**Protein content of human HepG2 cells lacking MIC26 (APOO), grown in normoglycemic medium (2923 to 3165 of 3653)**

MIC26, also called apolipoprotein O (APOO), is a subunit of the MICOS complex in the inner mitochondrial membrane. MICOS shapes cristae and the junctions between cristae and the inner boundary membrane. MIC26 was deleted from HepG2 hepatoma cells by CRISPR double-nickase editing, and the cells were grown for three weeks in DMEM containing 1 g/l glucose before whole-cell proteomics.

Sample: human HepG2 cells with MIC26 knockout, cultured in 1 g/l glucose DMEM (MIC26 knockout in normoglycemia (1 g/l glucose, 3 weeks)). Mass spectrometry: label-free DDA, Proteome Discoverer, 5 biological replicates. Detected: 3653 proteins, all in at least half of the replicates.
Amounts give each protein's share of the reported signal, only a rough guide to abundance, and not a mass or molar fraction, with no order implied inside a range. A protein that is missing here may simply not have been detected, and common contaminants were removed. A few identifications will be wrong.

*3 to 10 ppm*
gene,protein
AAR2,Protein AAR2 homolog
ABCB10,"ATP-binding cassette sub-family B member 10, mitochondrial"
ABCB6,ATP-binding cassette sub-family B member 6
ABCB7,"Iron-sulfur clusters transporter ABCB7, mitochondrial"
ABI2,Abl interactor 2
ACOX3,Peroxisomal acyl-coenzyme A oxidase 3
ACP2,Lysosomal acid phosphatase
ADNP,Activity-dependent neuroprotector homeobox protein
AGA,N(4)-(beta-N-acetylglucosaminyl)-L-asparaginase
AHCYL1,S-adenosylhomocysteine hydrolase-like protein 1
AIDA,"Axin interactor, dorsalization-associated protein"
AKAP8L,A-kinase anchor protein 8-like
AMPD2,AMP deaminase 2
AMT,"Aminomethyltransferase, mitochondrial"
ANKFY1,Rabankyrin-5
ARGLU1,Arginine and glutamate-rich protein 1
ARHGEF7,Rho guanine nucleotide exchange factor 7
ARRB1,Beta-arrestin-1
ATG3,Ubiquitin-like-conjugating enzyme ATG3
B4GAT1,"Beta-1,4-glucuronyltransferase 1"
BABAM2,BRISC and BRCA1-A complex member 2
BAZ1B,Tyrosine-protein kinase BAZ1B
BCS1L,Mitochondrial chaperone BCS1
BOLA3,BolA-like protein 3
BTN2A1,Butyrophilin subfamily 2 member A1
CBLL1,E3 ubiquitin-protein ligase Hakai
CBX8,Chromobox protein homolog 8
CCDC9,Coiled-coil domain-containing protein 9
CCN2,CCN family member 2
CDK5,Cyclin-dependent kinase 5
CETN2,Centrin-2
CHID1,Chitinase domain-containing protein 1
CIAO2B,Cytosolic iron-sulfur assembly component 2B
COG8,Conserved oligomeric Golgi complex subunit 8
CREB1,Cyclic AMP-responsive element-binding protein 1
CTNNAL1,Alpha-catulin
CTSH,Pro-cathepsin H
CUSTOS,Protein CUSTOS
DDB2,DNA damage-binding protein 2
DDX20,Probable ATP-dependent RNA helicase DDX20
DDX50,ATP-dependent RNA helicase DDX50
DDX52,Probable ATP-dependent RNA helicase DDX52
DHRS1,Dehydrogenase/reductase SDR family member 1
DHRS3,Short-chain dehydrogenase/reductase 3
DHRS7B,Dehydrogenase/reductase SDR family member 7B
DNAAF5,Dynein axonemal assembly factor 5
DNAJC13,DnaJ homolog subfamily C member 13
DOCK7,Dedicator of cytokinesis protein 7
DPEP1,Dipeptidase 1
DRAP1,Dr1-associated corepressor
DTNA,Dystrobrevin alpha
ECE1,Endothelin-converting enzyme 1
EIPR1,EARP and GARP complex-interacting protein 1
EMC4,ER membrane protein complex subunit 4
ENDOG,"Endonuclease G, mitochondrial"
ENSEMBL:ENSBTAP00000007350,(Bos taurus) similar to Complement C4-A precursor
ENSEMBL:ENSBTAP00000024146,(Bos taurus) similar to alpha-2-macroglobulin isoform 1
EPS15,Epidermal growth factor receptor substrate 15
EXOC4,Exocyst complex component 4
FER,Tyrosine-protein kinase Fer
FMNL2,Formin-like protein 2
FNDC3A,Fibronectin type-III domain-containing protein 3A
FRAS1,Extracellular matrix organizing protein FRAS1
FRG1,Protein FRG1
GAR1,H/ACA ribonucleoprotein complex subunit 1
GFER,FAD-linked sulfhydryl oxidase ALR
GGPS1,Geranylgeranyl pyrophosphate synthase
GIPC1,PDZ domain-containing protein GIPC1
GIPC2,PDZ domain-containing protein GIPC2
GLYCTK,Glycerate kinase
GNA11,Guanine nucleotide-binding protein subunit alpha-11
GNPNAT1,Glucosamine 6-phosphate N-acetyltransferase
GPALPP1,GPALPP motifs-containing protein 1
GPATCH4,G patch domain-containing protein 4
GPX7,Glutathione peroxidase 7
GRIPAP1,GRIP1-associated protein 1
GSE1,Genetic suppressor element 1
GTPBP3,"5-taurinomethyluridine-[tRNA] synthase subunit GTPB3, mitochondrial"
GUF1,"Translation factor GUF1, mitochondrial"
H2BC5,Histone H2B type 1-D
HACL1,2-hydroxyacyl-CoA lyase 1
HDDC2,5'-deoxynucleotidase HDDC2
HDHD2,Haloacid dehalogenase-like hydrolase domain-containing protein 2
HSPA1L,Heat shock 70 kDa protein 1-like
HSPG2,Basement membrane-specific heparan sulfate proteoglycan core protein
IAH1,Isoamyl acetate-hydrolyzing esterase 1 homolog
IL6ST,Interleukin-6 receptor subunit beta
ILK,Scaffold protein ILK
IMPA2,Inositol monophosphatase 2
INTS7,Integrator complex subunit 7
ITCH,E3 ubiquitin-protein ligase Itchy homolog
ITPR3,"Inositol 1,4,5-trisphosphate-gated calcium channel ITPR3"
JAG1,Protein jagged-1
KIF1B,Kinesin-like protein KIF1B
KIFBP,KIF-binding protein
L2HGDH,"L-2-hydroxyglutarate dehydrogenase, mitochondrial"
LMF2,Lipase maturation factor 2
LPGAT1,Acyl-CoA:lysophosphatidylglycerol acyltransferase 1
LYN,Tyrosine-protein kinase Lyn
LZIC,Protein LZIC
MAFF,Transcription factor MafF
MAK16,Protein MAK16 homolog
MAP1S,Microtubule-associated protein 1S
MBD3,Methyl-CpG-binding domain protein 3
MBOAT7,Membrane-bound acylglycerophosphatidylinositol O-acyltransferase MBOAT7
MCAM,Cell surface glycoprotein MUC18
MEAK7,MTOR-associated protein MEAK7
MED17,Mediator of RNA polymerase II transcription subunit 17
MED20,Mediator of RNA polymerase II transcription subunit 20
MLYCD,"Malonyl-CoA decarboxylase, mitochondrial"
MOCS3,Adenylyltransferase and sulfurtransferase MOCS3
MPI,Mannose-6-phosphate isomerase
MPV17L,Mpv17-like protein
MRPL51,Large ribosomal subunit protein mL51
MRPS24,Small ribosomal subunit protein uS3m
MRPS6,Small ribosomal subunit protein bS6m
MTA1,Metastasis-associated protein MTA1
MTA2,Metastasis-associated protein MTA2
MTARC2,Mitochondrial amidoxime reducing component 2
MYLK,"Myosin light chain kinase, smooth muscle"
NAA50,N-alpha-acetyltransferase 50
NARS2,Asparaginyl-tRNA synthetase
NDRG2,Protein NDRG2
NDUFA4,Cytochrome c oxidase subunit NDUFA4
NDUFAF5,"Arginine-hydroxylase NDUFAF5, mitochondrial"
NIPSNAP3A,Protein NipSnap homolog 3A
NKRF,NF-kappa-B-repressing factor
NLRX1,NLR family member X1
NOSIP,Nitric oxide synthase-interacting protein
NRSN2,Neurensin-2
NUBPL,Iron-sulfur cluster transfer protein NUBPL
NUP54,Nucleoporin p54
NUP62,Nuclear pore glycoprotein p62
OS9,Protein OS-9
OXA1L,Mitochondrial inner membrane protein OXA1L
OXSM,"3-oxoacyl-[acyl-carrier-protein] synthase, mitochondrial"
OXSR1,Serine/threonine-protein kinase OSR1
PALS2,Protein PALS2
PANK4,4'-phosphopantetheine phosphatase
PAPOLA,Poly(A) polymerase alpha
PATL1,Protein PAT1 homolog 1
PBRM1,Protein polybromo-1
PGPEP1,Pyroglutamyl-peptidase 1
PHC2,Polyhomeotic-like protein 2
PHF3,PHD finger protein 3
PIP4P1,"Type 1 phosphatidylinositol 4,5-bisphosphate 4-phosphatase"
PLLP,Plasmolipin
PPCS,Phosphopantothenate--cysteine ligase
PPIG,Peptidyl-prolyl cis-trans isomerase G
PPM1H,Protein phosphatase 1H
PPP1R11,E3 ubiquitin-protein ligase PPP1R11
PPP2R1B,Serine/threonine-protein phosphatase 2A 65 kDa regulatory subunit A beta isoform
PPP3CA,Protein phosphatase 3 catalytic subunit alpha
PRKAG1,5'-AMP-activated protein kinase subunit gamma-1
PRPF38B,Pre-mRNA-splicing factor 38B
PSME4,Proteasome activator complex subunit 4
PTPRK,Receptor-type tyrosine-protein phosphatase kappa
PTPRS,Receptor-type tyrosine-protein phosphatase S
PXN,Paxillin
RAB13,Ras-related protein Rab-13
RAB43,Ras-related protein Rab-43
RABL3,Rab-like protein 3
RAP1A,Ras-related protein Rap-1A
RBFOX2,RNA binding protein fox-1 homolog 2
RBKS,Ribokinase
RBM27,RNA-binding protein 27
RBM47,RNA-binding protein 47
RBM5,RNA-binding protein 5
RELA,Transcription factor p65
RFT1,Man(5)GlcNAc(2)-PP-dolichol translocation protein RFT1
RIC8A,Chaperone Ric-8A
RNF213,E3 ubiquitin-protein ligase RNF213
RNGTT,mRNA-capping enzyme
RPL7L1,Ribosomal protein uL30-like
RPP30,Ribonuclease P protein subunit p30
RPUSD3,Mitochondrial mRNA pseudouridine synthase RPUSD3
RRP1B,Ribosomal RNA processing protein 1 homolog B
RSU1,Ras suppressor protein 1
RUFY1,RUN and FYVE domain-containing protein 1
S100A13,Protein S100-A13
SCAF8,SR-related and CTD-associated factor 8
SEC62,Translocation protein SEC62
SERPINE1,Plasminogen activator inhibitor 1
SH3BP1,SH3 domain-binding protein 1
SIN3A,Paired amphipathic helix protein Sin3a
SKIC2,Superkiller complex protein 2
SKIC3,Superkiller complex protein 3
SLC26A6,Solute carrier family 26 member 6
SLC35E1,Solute carrier family 35 member E1
SLC38A10,Solute carrier family 38 member 10
SLC4A1AP,Kanadaptin
SLC7A2,Cationic amino acid transporter 2
SLC7A6,Y+L amino acid transporter 2
SLK,STE20-like serine/threonine-protein kinase
SMAD3,Mothers against decapentaplegic homolog 3
SMC4,Structural maintenance of chromosomes protein 4
SMG1,Serine/threonine-protein kinase SMG1
SMIM20,Small integral membrane protein 20
SNF8,Vacuolar-sorting protein SNF8
SOAT1,Sterol O-acyltransferase 1
SOAT2,Sterol O-acyltransferase 2
SORBS3,Vinexin
SPG21,Maspardin
SRBD1,S1 RNA-binding domain-containing protein 1
STK4,Serine/threonine-protein kinase 4
STRIP1,Striatin-interacting protein 1
STRN4,Striatin-4
STX4,Syntaxin-4
SUGP1,SURP and G-patch domain-containing protein 1
SYNJ2BP,Synaptojanin-2-binding protein
TAMM41,"Phosphatidate cytidylyltransferase, mitochondrial"
TAOK3,Serine/threonine-protein kinase TAO3
TCEA3,Transcription elongation factor A protein 3
TGFBI,Transforming growth factor-beta-induced protein ig-h3
TMEM205,Transmembrane protein 205
TNPO3,Transportin-3
TOR1AIP2,Torsin-1A-interacting protein 2
TP53RK,EKC/KEOPS complex subunit TP53RK
TRIM27,Zinc finger protein RFP
TRIM33,E3 ubiquitin-protein ligase TRIM33
TRIM56,E3 ubiquitin-protein ligase TRIM56
TRIR,Telomerase RNA component interacting RNase
TRMT6,tRNA (adenine(58)-N(1))-methyltransferase non-catalytic subunit TRM6
TRRAP,Transformation/transcription domain-associated protein
TTC17,Tetratricopeptide repeat protein 17
TTYH3,Protein tweety homolog 3
UBAP2,Ubiquitin-associated protein 2
UBL4A,Ubiquitin-like protein 4A
UBLCP1,Ubiquitin-like domain-containing CTD phosphatase 1
UCK2,Uridine-cytidine kinase 2
URB1,Nucleolar pre-ribosomal-associated protein 1
USP8,Ubiquitin carboxyl-terminal hydrolase 8
VAV2,Guanine nucleotide exchange factor VAV2
VPS11,Vacuolar protein sorting-associated protein 11 homolog
VPS33B,Vacuolar protein sorting-associated protein 33B
VTI1B,Vesicle transport through interaction with t-SNAREs homolog 1B
WDR48,WD repeat-containing protein 48
YIF1B,Protein YIF1B
YIPF6,Protein YIPF6
YRDC,Threonylcarbamoyl-AMP synthase
ZNF318,Zinc finger protein 318
ZNF830,Zinc finger protein 830
ZPR1,Zinc finger protein ZPR1